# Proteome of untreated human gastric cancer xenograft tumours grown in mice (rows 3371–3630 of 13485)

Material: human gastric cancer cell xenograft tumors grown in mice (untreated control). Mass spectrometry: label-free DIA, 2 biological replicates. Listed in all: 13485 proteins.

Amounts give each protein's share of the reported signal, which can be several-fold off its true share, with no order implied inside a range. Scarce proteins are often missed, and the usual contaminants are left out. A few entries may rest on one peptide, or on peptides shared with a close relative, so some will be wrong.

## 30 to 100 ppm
- Iron-sulfur clusters transporter ABCB7, mitochondrial (Abcb7) [Q61102] from Mus musculus
- ABI gene family member 3 (Abi3) [Q8BYZ1] from Mus musculus
- ATP-citrate synthase (Acly) [Q91V92] from Mus musculus
- Acyl-coenzyme A thioesterase 13 (ACOT13) [Q9NPJ3] from Homo sapiens
- Medium-chain acyl-CoA ligase ACSF2, mitochondrial (ACSF2) [Q96CM8] from Homo sapiens
- Actin-related protein 10 (ACTR10) [Q9NZ32] from Homo sapiens
- Adenosine deaminase (Ada) [P03958] from Mus musculus
- Double-stranded RNA-specific adenosine deaminase (ADAR) [P55265] from Homo sapiens
- Adipocyte enhancer-binding protein 1 (Aebp1) [Q640N1] from Mus musculus
- Arf-GAP domain and FG repeat-containing protein 1 (AGFG1) [P52594] from Homo sapiens
- Glycogen debranching enzyme (AGL) [P35573] from Homo sapiens
- A-kinase anchor protein 8 (AKAP8) [O43823] from Homo sapiens
- RAC-alpha serine/threonine-protein kinase (AKT1) [P31749] from Homo sapiens
- Ankyrin repeat domain-containing protein 13A (ANKRD13A) [Q8IZ07] from Homo sapiens
- Serine/threonine-protein phosphatase 6 regulatory ankyrin repeat subunit A (ANKRD28) [O15084] from Homo sapiens
- AP-1 complex subunit gamma-like 2 (Ap1g2) [O88512] from Mus musculus
- AP-3 complex subunit mu-1 (AP3M1) [Q9Y2T2] from Homo sapiens
- Brefeldin A-inhibited guanine nucleotide-exchange protein 1 (ARFGEF1) [Q9Y6D6] from Homo sapiens
- Rho guanine nucleotide exchange factor 6 (ARHGEF6) [Q15052] from Homo sapiens
- E3 ubiquitin-protein ligase ARIH2 (ARIH2) [O95376] from Homo sapiens
- Arrestin domain-containing protein 1 (ARRDC1) [Q8N5I2] from Homo sapiens
- Argininosuccinate synthase (Ass1) [P16460] from Mus musculus
- Cysteine protease ATG4B (ATG4B) [Q9Y4P1] from Homo sapiens
- Autophagy protein 5 (ATG5) [Q9H1Y0] from Homo sapiens
- Sodium/potassium-transporting ATPase subunit alpha-1 (Atp1a1) [Q8VDN2] from Mus musculus
- Plasma membrane calcium-transporting ATPase 1 (ATP2B1) [P20020] from Homo sapiens
- Transcriptional regulator ATRX (ATRX) [P46100] from Homo sapiens
- BAG family molecular chaperone regulator 3 (Bag3) [Q9JLV1] from Mus musculus
- Bcl-2-like protein 13 (BCL2L13) [Q9BXK5] from Homo sapiens
- B-cell CLL/lymphoma 9-like protein (BCL9L) [Q86UU0] from Homo sapiens
- BolA-like protein 2 (Bola2) [Q8BGS2] from Mus musculus
- Serine hydrolase BPHL (BPHL) [Q86WA6] from Homo sapiens
- Integrator complex assembly factor BRAT1 (BRAT1) [Q6PJG6] from Homo sapiens
- Transcription factor IIIB 90 kDa subunit (BRF1) [Q92994] from Homo sapiens
- Complement C1r-A subcomponent (C1ra) [Q8CG16] from Mus musculus
- Calpain-3 (Capn3) [Q64691] from Mus musculus
- Caspase-7 (CASP7) [P55210] from Homo sapiens
- Core-binding factor subunit beta (CBFB) [Q13951] from Homo sapiens
- Carbonyl reductase [NADPH] 3 (CBR3) [O75828] from Homo sapiens
- Carbonyl reductase [NADPH] 3 (Cbr3) [Q8K354] from Mus musculus
- T-complex protein 1 subunit beta (Cct2) [P80314] from Mus musculus
- T-complex protein 1 subunit zeta (Cct6a) [P80317] from Mus musculus
- T-complex protein 1 subunit theta (Cct8) [P42932] from Mus musculus
- CD2 antigen cytoplasmic tail-binding protein 2 (CD2BP2) [O95400] from Homo sapiens
- Complement factor I (Cfi) [Q61129] from Mus musculus
- Charged multivesicular body protein 1B1 (Chmp1b1) [Q99LU0] from Mus musculus
- Probable cytosolic iron-sulfur protein assembly protein CIAO1 (CIAO1) [O76071] from Homo sapiens
- Chloride intracellular channel protein 1 (Clic1) [Q9Z1Q5] from Mus musculus
- ATP-dependent Clp protease proteolytic subunit, mitochondrial (CLPP) [Q16740] from Homo sapiens
- Carboxymethylenebutenolidase homolog (CMBL) [Q96DG6] from Homo sapiens
- Protein canopy homolog 3 (CNPY3) [Q9BT09] from Homo sapiens
- Bifunctional coenzyme A synthase (COASY) [Q13057] from Homo sapiens
- Collagen alpha-1(XV) chain (Col15a1) [O35206] from Mus musculus
- COP9 signalosome complex subunit 7b (COPS7B) [Q9H9Q2] from Homo sapiens
- 2-methoxy-6-polyprenyl-1,4-benzoquinol methylase, mitochondrial (COQ5) [Q5HYK3] from Homo sapiens
- Casein kinase I isoform delta (CSNK1D) [P48730] from Homo sapiens
- Cleavage stimulation factor subunit 3 (CSTF3) [Q12996] from Homo sapiens
- Cullin-5 (CUL5) [Q93034] from Homo sapiens
- NADH-cytochrome b5 reductase 1 (CYB5R1) [Q9UHQ9] from Homo sapiens
- Discoidin, CUB and LCCL domain-containing protein 2 (DCBLD2) [Q96PD2] from Homo sapiens
- Dynactin subunit 5 (DCTN5) [Q9BTE1] from Homo sapiens
- ATP-dependent DNA helicase DDX31 (DDX31) [Q9H8H2] from Homo sapiens
- Probable ATP-dependent RNA helicase DDX41 (DDX41) [Q9UJV9] from Homo sapiens
- ATP-dependent RNA helicase DDX51 (DDX51) [Q8N8A6] from Homo sapiens
- DENN domain-containing protein 10 (DENND10) [Q8TCE6] from Homo sapiens
- Diacylglycerol kinase theta (DGKQ) [P52824] from Homo sapiens
- Dehydrogenase/reductase SDR family member 1 (Dhrs1) [Q99L04] from Mus musculus
- Disks large homolog 1 (DLG1) [Q12959] from Homo sapiens
- Distal membrane-arm assembly complex protein 2 (DMAC2) [Q9NW81] from Homo sapiens
- DnaJ homolog subfamily B member 2 (DNAJB2) [P25686] from Homo sapiens
- Deoxynucleotidyltransferase terminal-interacting protein 2 (Dnttip2) [Q8R2M2] from Mus musculus
- Dedicator of cytokinesis protein 4 (DOCK4) [Q8N1I0] from Homo sapiens
- Dermatan-sulfate epimerase (DSE) [Q9UL01] from Homo sapiens
- Destrin (DSTN) [P60981] from Homo sapiens
- Dymeclin (DYM) [Q7RTS9] from Homo sapiens
- Cilium assembly protein DZIP1 (DZIP1) [Q86YF9] from Homo sapiens
- Ethylmalonyl-CoA decarboxylase (ECHDC1) [Q9NTX5] from Homo sapiens
- Enoyl-CoA delta isomerase 1, mitochondrial (ECI1) [P42126] from Homo sapiens
- Elongation factor-like GTPase 1 (EFL1) [Q7Z2Z2] from Homo sapiens
- Etoposide-induced protein 2.4 (Ei24) [Q61070] from Mus musculus
- Engulfment and cell motility protein 2 (ELMO2) [Q96JJ3] from Homo sapiens
- Electron transfer flavoprotein subunit beta (Etfb) [Q9DCW4] from Mus musculus
- Exosome complex component RRP46 (EXOSC5) [Q9NQT4] from Homo sapiens
- Exosome complex component RRP43 (EXOSC8) [Q96B26] from Homo sapiens
- Exosome complex component RRP45 (EXOSC9) [Q06265] from Homo sapiens
- FAS-associated factor 1 (FAF1) [Q9UNN5] from Homo sapiens
- Formin-binding protein 1 (FNBP1) [Q96RU3] from Homo sapiens
- Formin-binding protein 1-like (FNBP1L) [Q5T0N5] from Homo sapiens
- Forkhead box protein K1 (FOXK1) [P85037] from Homo sapiens
- FYN-binding protein 1 (Fyb1) [O35601] from Mus musculus
- Polypeptide N-acetylgalactosaminyltransferase 12 (GALNT12) [Q8IXK2] from Homo sapiens
- Guanidinoacetate N-methyltransferase (Gamt) [O35969] from Mus musculus
- GRIP and coiled-coil domain-containing protein 1 (GCC1) [Q96CN9] from Homo sapiens
- Elongation factor G, mitochondrial (Gfm1) [Q8K0D5] from Mus musculus
- GRB10-interacting GYF protein 1 (GIGYF1) [O75420] from Homo sapiens
- Golgi-associated plant pathogenesis-related protein 1 (GLIPR2) [Q9H4G4] from Homo sapiens
- Guanine nucleotide-binding protein subunit alpha-13 (Gna13) [P27601] from Mus musculus
- Guanine nucleotide-binding protein G(i) subunit alpha-3 (Gnai3) [Q9DC51] from Mus musculus
- Golgin subfamily A member 2 (GOLGA2) [Q08379] from Homo sapiens
- Glycerol-3-phosphate dehydrogenase, mitochondrial (Gpd2) [Q64521] from Mus musculus
- G-protein-signaling modulator 1 (GPSM1) [Q86YR5] from Homo sapiens
- Beta-adrenergic receptor kinase 1 (Grk2) [Q99MK8] from Mus musculus
- Glutamate-rich WD repeat-containing protein 1 (GRWD1) [Q9BQ67] from Homo sapiens
- General transcription factor 3C polypeptide 4 (GTF3C4) [Q9UKN8] from Homo sapiens
- HAUS augmin-like complex subunit 5 (HAUS5) [O94927] from Homo sapiens
- Histone deacetylase 9 (HDAC9) [Q9UKV0] from Homo sapiens
- Homer protein homolog 3 (Homer3) [Q99JP6] from Mus musculus
- Iron-sulfur cluster co-chaperone protein HscB (HSCB) [Q8IWL3] from Homo sapiens
- Protein HTATIP2 (HTATIP2) [Q9BUP3] from Homo sapiens
- Serine protease HTRA2, mitochondrial (HTRA2) [O43464] from Homo sapiens
- Isocitrate dehydrogenase [NADP], mitochondrial (IDH2) [P48735] from Homo sapiens
- Isopentenyl-diphosphate Delta-isomerase 1 (IDI1) [Q13907] from Homo sapiens
- Interferon regulatory factor 3 (IRF3) [Q14653] from Homo sapiens
- Inositol 1,4,5-trisphosphate-gated calcium channel ITPR1 (ITPR1) [Q14643] from Homo sapiens
- Transcription factor JunB (JUNB) [P17275] from Homo sapiens
- Transcription factor JunD (JUND) [P17535] from Homo sapiens
- Kinesin-like protein KIF2C (KIF2C) [Q99661] from Homo sapiens
- Kinesin light chain 2 (KLC2) [Q9H0B6] from Homo sapiens
- Kynurenine--oxoglutarate transaminase 3 (KYAT3) [Q6YP21] from Homo sapiens
- Laminin subunit beta-2 (Lamb2) [Q61292] from Mus musculus
- Delta(14)-sterol reductase LBR (LBR) [Q14739] from Homo sapiens
- Protein LLP homolog (LLPH) [Q9BRT6] from Homo sapiens
- Alpha-2-macroglobulin receptor-associated protein (LRPAP1) [P30533] from Homo sapiens
- Mitotic spindle assembly checkpoint protein MAD1 (MAD1L1) [Q9Y6D9] from Homo sapiens
- Amine oxidase [flavin-containing] A (Maoa) [Q64133] from Mus musculus
- Microtubule-associated protein 4 (Map4) [P27546] from Mus musculus
- Mini-chromosome maintenance complex-binding protein (MCMBP) [Q9BTE3] from Homo sapiens
- Mediator of RNA polymerase II transcription subunit 15 (MED15) [Q96RN5] from Homo sapiens
- Mediator of RNA polymerase II transcription subunit 23 (MED23) [Q9ULK4] from Homo sapiens
- Myocyte-specific enhancer factor 2D (MEF2D) [Q14814] from Homo sapiens
- 7SK snRNA methylphosphate capping enzyme (MEPCE) [Q7L2J0] from Homo sapiens
- RNA N(6)-adenosine-methyltransferase METTL16 (METTL16) [Q86W50] from Homo sapiens
- Monoglyceride lipase (MGLL) [Q99685] from Homo sapiens
- Helicase MOV-10 (MOV10) [Q9HCE1] from Homo sapiens
- Large ribosomal subunit protein uL1m (MRPL1) [Q9BYD6] from Homo sapiens
- Large ribosomal subunit protein bL17m (MRPL17) [Q9NRX2] from Homo sapiens
- Large ribosomal subunit protein mL40 (MRPL40) [Q9NQ50] from Homo sapiens
- Large ribosomal subunit protein mL49 (MRPL49) [Q13405] from Homo sapiens
- Small ribosomal subunit protein uS9m (MRPS9) [P82933] from Homo sapiens
- Metastasis-associated protein MTA1 (MTA1) [Q13330] from Homo sapiens
- Major urinary protein 1 (Mup1) [P11588] from Mus musculus
- Mitotic-spindle organizing protein 2B (MZT2B) [Q6NZ67] from Homo sapiens
- H/ACA ribonucleoprotein complex non-core subunit NAF1 (NAF1) [Q96HR8] from Homo sapiens
- N-acetylneuraminate-9-phosphate synthase (Nans) [Q99J77] from Mus musculus
- RNA cytidine acetyltransferase (Nat10) [Q8K224] from Mus musculus
- Cysteine desulfurase (NFS1) [Q9Y697] from Homo sapiens
- Protein NipSnap homolog 2 (NIPSNAP2) [O75323] from Homo sapiens
- NmrA-like family domain-containing protein 1 (Nmral1) [Q8K2T1] from Mus musculus
- Probable aminopeptidase NPEPL1 (NPEPL1) [Q8NDH3] from Homo sapiens
- Neuroplastin (NPTN) [Q9Y639] from Homo sapiens
- Neuropilin-2 (NRP2) [O60462] from Homo sapiens
- ADP-ribose pyrophosphatase, mitochondrial (NUDT9) [Q9BW91] from Homo sapiens
- Nucleoporin Nup37 (NUP37) [Q8NFH4] from Homo sapiens
- Inositol polyphosphate 5-phosphatase OCRL (OCRL) [Q01968] from Homo sapiens
- Prolyl 3-hydroxylase OGFOD1 (OGFOD1) [Q8N543] from Homo sapiens
- Mimecan (Ogn) [Q62000] from Mus musculus
- UDP-N-acetylglucosamine--peptide N-acetylglucosaminyltransferase 110 kDa subunit (OGT) [O15294] from Homo sapiens
- Oxysterol-binding protein-related protein 6 (OSBPL6) [Q9BZF3] from Homo sapiens
- Deubiquitinase OTUD6B (OTUD6B) [Q8N6M0] from Homo sapiens
- Esterase OVCA2 (OVCA2) [Q8WZ82] from Homo sapiens
- Palladin (PALLD) [Q8WX93] from Homo sapiens
- Poly(A) polymerase alpha (PAPOLA) [P51003] from Homo sapiens
- Protein mono-ADP-ribosyltransferase PARP10 (PARP10) [Q53GL7] from Homo sapiens
- Protein PAT1 homolog 1 (PATL1) [Q86TB9] from Homo sapiens
- Protocadherin gamma-B2 (PCDHGB2) [Q9Y5G2] from Homo sapiens
- Pyruvate dehydrogenase protein X component, mitochondrial (PDHX) [O00330] from Homo sapiens
- PDZ and LIM domain protein 3 (Pdlim3) [O70209] from Mus musculus
- Sister chromatid cohesion protein PDS5 homolog B (PDS5B) [Q9NTI5] from Homo sapiens
- Platelet endothelial cell adhesion molecule (Pecam1) [Q08481] from Mus musculus
- Peroxisomal biogenesis factor 19 (PEX19) [P40855] from Homo sapiens
- Pleckstrin homology-like domain family B member 2 (PHLDB2) [Q86SQ0] from Homo sapiens
- Serine/threonine-protein kinase N1 (Pkn1) [P70268] from Mus musculus
- Proteolipid protein 2 (Plp2) [Q9R1Q7] from Mus musculus
- DNA-directed RNA polymerase III subunit RPC2 (POLR3B) [Q9NW08] from Homo sapiens
- Peptidyl-prolyl cis-trans isomerase G (PPIG) [Q13427] from Homo sapiens
- Protein phosphatase 1F (PPM1F) [P49593] from Homo sapiens
- DNA primase large subunit (PRIM2) [P49643] from Homo sapiens
- Protein arginine N-methyltransferase 7 (PRMT7) [Q9NVM4] from Homo sapiens
- Serine/threonine-protein kinase PRP4 homolog (PRP4K) [Q13523] from Homo sapiens
- Proteasome subunit beta type-2 (Psmb2) [Q9R1P3] from Mus musculus
- Prostaglandin reductase 3 (PTGR3) [Q8N4Q0] from Homo sapiens
- Receptor-type tyrosine-protein phosphatase epsilon (PTPRE) [P23469] from Homo sapiens
- Receptor-type tyrosine-protein phosphatase kappa (PTPRK) [Q15262] from Homo sapiens
- Queuosine 5'-phosphate N-glycosylase/hydrolase (QNG1) [Q5T6V5] from Homo sapiens
- Rab11 family-interacting protein 5 (RAB11FIP5) [Q9BXF6] from Homo sapiens
- Ras-related protein Rab-43 (RAB43) [Q86YS6] from Homo sapiens
- Geranylgeranyl transferase type-2 subunit beta (RABGGTB) [P53611] from Homo sapiens
- DNA repair protein RAD51 homolog 3 (RAD51C) [O43502] from Homo sapiens
- RNA-binding protein 26 (RBM26) [Q5T8P6] from Homo sapiens
- DNA repair protein REV1 (REV1) [Q9UBZ9] from Homo sapiens
- RNA exonuclease 4 (REXO4) [Q9GZR2] from Homo sapiens
- Antiviral innate immune response receptor RIG-I (Rigi) [Q6Q899] from Mus musculus
- Aminopeptidase B (Rnpep) [Q8VCT3] from Mus musculus
- Ribose-5-phosphate isomerase (RPIA) [P49247] from Homo sapiens
- Large ribosomal subunit protein uL13 (Rpl13a) [P19253] from Mus musculus
- Serum amyloid A-4 protein (Saa4) [P31532] from Mus musculus
- Secretory carrier-associated membrane protein 2 (SCAMP2) [O15127] from Homo sapiens
- Polycomb protein SCMH1 (SCMH1) [Q96GD3] from Homo sapiens
- SCY1-like protein 2 (SCYL2) [Q6P3W7] from Homo sapiens
- Succinate dehydrogenase cytochrome b560 subunit, mitochondrial (SDHC) [Q99643] from Homo sapiens
- Epimerase family protein SDR39U1 (SDR39U1) [Q9NRG7] from Homo sapiens
- Nucleoporin SEH1 (SEH1L) [Q96EE3] from Homo sapiens
- Septin-11 (SEPTIN11) [Q9NVA2] from Homo sapiens
- Leukocyte elastase inhibitor A (Serpinb1a) [Q9D154] from Mus musculus
- Serine/threonine-protein kinase Sgk3 (SGK3) [Q96BR1] from Homo sapiens
- SH2 domain-containing protein 3C (Sh2d3c) [Q9QZS8] from Mus musculus
- Sialoadhesin (Siglec1) [Q62230] from Mus musculus
- SLAIN motif-containing protein 2 (SLAIN2) [Q9P270] from Homo sapiens
- Histone RNA hairpin-binding protein (SLBP) [Q14493] from Homo sapiens
- Smoothelin (SMTN) [P53814] from Homo sapiens
- E3 ubiquitin-protein ligase SMURF2 (SMURF2) [Q9HAU4] from Homo sapiens
- SNARE-associated protein Snapin (SNAPIN) [O95295] from Homo sapiens
- Sorting nexin-17 (SNX17) [Q15036] from Homo sapiens
- Sorting nexin-7 (SNX7) [Q9UNH6] from Homo sapiens
- Kinetochore protein Spc24 (SPC24) [Q8NBT2] from Homo sapiens
- Squalene monooxygenase (SQLE) [Q14534] from Homo sapiens
- Serine racemase (SRR) [Q9GZT4] from Homo sapiens
- Signal transducing adapter molecule 1 (STAM) [Q92783] from Homo sapiens
- Striatin-interacting protein 2 (STRIP2) [Q9ULQ0] from Homo sapiens
- Succinate--CoA ligase [ADP-forming] subunit beta, mitochondrial (SUCLA2) [Q9P2R7] from Homo sapiens
- Nesprin-1 (SYNE1) [Q8NF91] from Homo sapiens
- Serine/threonine-protein kinase TAO3 (TAOK3) [Q9H2K8] from Homo sapiens
- Antigen peptide transporter 1 (TAP1) [Q03518] from Homo sapiens
- TBC1 domain family member 5 (TBC1D5) [Q92609] from Homo sapiens
- Dimethyladenosine transferase 1, mitochondrial (TFB1M) [Q8WVM0] from Homo sapiens
- Tuftelin-interacting protein 11 (TFIP11) [Q9UBB9] from Homo sapiens
- Protein timeless homolog (TIMELESS) [Q9UNS1] from Homo sapiens
- Triokinase/FMN cyclase (TKFC) [Q3LXA3] from Homo sapiens
- Transmembrane emp24 domain-containing protein 1 (TMED1) [Q13445] from Homo sapiens
- Tumor necrosis factor alpha-induced protein 8-like protein 2 (Tnfaip8l2) [Q9D8Y7] from Mus musculus
- DNA topoisomerase 2-beta (TOP2B) [Q02880] from Homo sapiens
- EKC/KEOPS complex subunit TP53RK (TP53RK) [Q96S44] from Homo sapiens
- Tumor protein D54 (Tpd52l2) [Q9CYZ2] from Mus musculus
- Tripeptidyl-peptidase 1 (Tpp1) [O89023] from Mus musculus
- Trafficking protein particle complex subunit 1 (TRAPPC1) [Q9Y5R8] from Homo sapiens
- E3 ubiquitin-protein ligase TRIM4 (TRIM4) [Q9C037] from Homo sapiens
- Thyroid receptor-interacting protein 11 (TRIP11) [Q15643] from Homo sapiens
- tRNA (guanine(10)-N(2))-methyltransferase TRMT11 (TRMT11) [Q7Z4G4] from Homo sapiens
- Translin-associated protein X (TSNAX) [Q99598] from Homo sapiens
- Tetratricopeptide repeat protein 5 (TTC5) [Q8N0Z6] from Homo sapiens
- UDP-N-acetylhexosamine pyrophosphorylase-like protein 1 (UAP1L1) [Q3KQV9] from Homo sapiens
- Ubiquitin-conjugating enzyme E2 T (UBE2T) [Q9NPD8] from Homo sapiens
- Ubiquitin conjugation factor E4 A (UBE4A) [Q14139] from Homo sapiens
- UBX domain-containing protein 7 (UBXN7) [O94888] from Homo sapiens
- E3 ubiquitin-protein ligase UHRF2 (UHRF2) [Q96PU4] from Homo sapiens
- Uridine 5'-monophosphate synthase (Umps) [P13439] from Mus musculus
- Regulator of nonsense transcripts 3B (UPF3B) [Q9BZI7] from Homo sapiens
- Nucleolar pre-ribosomal-associated protein 1 (Urb1) [Q571H0] from Mus musculus
- Ubiquitin carboxyl-terminal hydrolase 25 (USP25) [Q9UHP3] from Homo sapiens
- Ubiquitin carboxyl-terminal hydrolase 35 (USP35) [Q9P2H5] from Homo sapiens
- Ubiquitin carboxyl-terminal hydrolase 5 (Usp5) [P56399] from Mus musculus
- U3 small nucleolar RNA-associated protein 15 homolog (UTP15) [Q8TED0] from Homo sapiens
- U3 small nucleolar RNA-associated protein 6 homolog (UTP6) [Q9NYH9] from Homo sapiens
- Syndetin (VPS50) [Q96JG6] from Homo sapiens
- Vacuolar protein sorting-associated protein 8 homolog (VPS8) [Q8N3P4] from Homo sapiens
- WD repeat-containing protein 11 (WDR11) [Q9BZH6] from Homo sapiens
- WW domain-containing oxidoreductase (WWOX) [Q9NZC7] from Homo sapiens
- DNA repair protein XRCC1 (XRCC1) [P18887] from Homo sapiens
- ATP-dependent zinc metalloprotease YME1L1 (YME1L1) [Q96TA2] from Homo sapiens
- Zinc finger C2HC domain-containing protein 1C (Zc2hc1c) [Q8CCG1] from Mus musculus